ATP6V1G1 (V-type proton ATPase subunit G), Equus caballus [A0A3Q2IGG6]

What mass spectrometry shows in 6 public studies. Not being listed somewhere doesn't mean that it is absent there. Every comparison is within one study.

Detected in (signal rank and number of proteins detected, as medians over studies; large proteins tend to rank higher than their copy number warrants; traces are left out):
myofibroblasts; rank 1100 of 3200 (1 study)
articular cartilage; rank 1200 of 3000 (1 study)
superficial digital flexor tendon; rank 2000 of 4600 (1 study)
deep digital flexor tendon; rank 2100 of 3900 (1 study)
common digital extensor tendon; rank 2100 of 3800 (1 study)
left atrium; rank 1900 of 3100 (3 studies, 740 to 2500)
right atrium; rank 2300 of 3900 (2 studies, 2000 to 2500)
right ventricle; rank 2800 of 4600 (1 study)
left ventricle; rank 3000 of 4500 (1 study)